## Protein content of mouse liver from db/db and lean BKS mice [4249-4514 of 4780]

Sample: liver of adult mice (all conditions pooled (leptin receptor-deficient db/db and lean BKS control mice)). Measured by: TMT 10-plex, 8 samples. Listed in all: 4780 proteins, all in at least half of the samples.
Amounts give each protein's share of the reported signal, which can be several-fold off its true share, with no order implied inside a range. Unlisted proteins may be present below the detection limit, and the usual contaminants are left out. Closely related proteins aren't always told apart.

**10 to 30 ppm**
  Abhd4
  Abr
  Acnat2
  Acsl3
  Adck1
  Add3
  Adh7
  Adipor2
  Agfg1
  Ak1
  Akt1s1
  Anapc7
  Angel2
  Ankrd27
  Ano6
  Anxa13
  Arap1
  Arih2
  Arrb2
  Ascc2
  Atg2a
  Atpsckmt
  Aven
  Babam1
  Bcam
  Bnip3
  Bop1
  Borcs5
  Brd3
  Bud31
  Ca9
  Cacna2d1
  Cacul1
  Calcoco1
  Carm1
  Casd1
  Cc2d1b
  Ccdc186
  Cd44
  Cd81
  Cetn2/Cetn4
  Chchd6
  Chd1
  Chmp7
  Churc1
  Ciao2b
  Cldn1
  Clec16a
  Clp1
  Cnnm3
  Cog2
  Col3a1
  Colec12
  Cox20
  Cox6a1
  Cpd
  Cpsf7
  Crnkl1
  Ctu2
  Dcaf13
  Dctpp1
  Ddrgk1
  Ddx47
  Dennd10
  Dennd6a
  Derl1
  Dffa
  Dgkq
  Dmac2l
  Dnaaf5
  Dnaja4
  Dnajb6/Dnajb7
  Dnajc16
  Dpm3
  Dpt
  Dtd1
  Dusp23
  Ebna1bp2
  Edc3
  Edem3
  Eif4e3
  Endod1
  Entpd8
  Exosc1
  Exosc5
  F13b
  Fabp3
  Fam76a/Fam76b
  Fbxo9
  Fgl1
  Fig4
  Fnbp1l
  FRRS1
  Fsip2
  Fundc2
  Fuom
  Garem1
  Ghdc
  Glmn
  Glmp
  Gnl1
  Gorasp1
  Gpc4
  Gtf2h2
  H2-Eb1
  H2ax
  Herc2
  Hfe
  Hkdc1
  Homer1
  Iba57
  Ifitm2
  Igfbp4
  Igkv12-41
  Ikbkg
  Inpp4a
  Insc
  Ip6k1
  Irgq
  Isoc2b
  Isyna1
  Itfg2
  Itgb5
  Kctd21
  Kifbp
  Kpna2
  Lcn2
  Ldlrap1
  Lgals3
  Lgalsl
  Map1lc3a/Map1lc3b
  Map3k20
  Map3k7
  Mcur1
  Me2
  Med6
  Mfge8
  Mgme1
  Mios
  Mlkl
  Mre11
  Mrpl51
  Msrb2
  Myadm
  Myo19
  Naaa
  Nbr1
  Nenf
  Neo1
  Nf2
  Nfkbib
  Ngp
  Ntaq1
  Nudt16l1
  Nup58
  Osbpl11
  Pafah1b2
  Pam16
  Parg
  Pbdc1
  Pcid2
  Pcif1
  Pde3b
  Pde4dip
  Pdss2
  Phospho1
  Pin1
  Pofut2
  Pole3
  Polg2
  Pomt1
  Pphln1
  Ppie
  Ppil4
  Ppm1l
  Prkn
  Psmg4
  Pus7
  Q6PIU9, Uncharacterized protein FLJ45252 homolog
  Q91WD4, UPF0415 protein C7orf25 homolog
  Q9D9H8, Mitochondrial protein C2orf69 homolog
  Qtrt2
  R3hdm4
  Rab13
  Rabep2
  Rabl3
  Rasip1
  Rbfa
  Rbms2
  Relch
  Reln
  Rgl3
  Ring1
  Rnf181
  Rpl37
  Rps6kb2
  S100a6
  Sar1a
  Sbf2
  Scyl1
  Sdc4
  Selenow
  Sf1
  Sf3a2
  Sfxn3
  Slc22a7
  Slc23a1
  Slc25a19
  Slc30a9
  Slc31a1
  Slc39a4
  Slco1a4
  Smchd1
  Smim7
  Smoc1
  Smpd4
  Snrpg
  Snx13
  Spast
  Spryd7
  Srsf10
  St3gal4
  Stim2
  Stk3
  Stk38l
  Sumf1
  Sumo1
  Syf2
  Syvn1
  Telo2
  Tfcp2
  Thoc6
  Timm17b
  Tmem160
  Tmem30b
  Tnfaip2
  Tnn
  Trappc4
  Trim33/Trim24
  Trmt5
  Ttc32
  Tysnd1
  Uaca
  Ubap2
  Ubr3
  Unk
  Upp1
  Uqcc5
  Utp6
  Vps16
  Vps50
  Wdr13
  Wdr33
  Wdr37
  Wdr43
  Wdr59
  Wdsub1
  Yif1a
  Zc3h18
  Zcchc8
  Zfand2b
  Zfyve21
  Zhx2
  Zmat2
  Znf22
  Znrd2